G3PPK5 (Carbonic anhydrase) in Gasterosteus aculeatus

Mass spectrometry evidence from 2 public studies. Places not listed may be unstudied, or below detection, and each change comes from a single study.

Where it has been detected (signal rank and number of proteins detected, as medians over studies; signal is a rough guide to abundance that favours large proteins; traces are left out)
- gill; no. 85 of 1200 (1 study)
- body cavity fluid; no. 100 of 150 (1 study)
- body cavity fluid (Gasterosteus aculeatus with Schistocephalus solidus); no. 120 of 180 (1 study)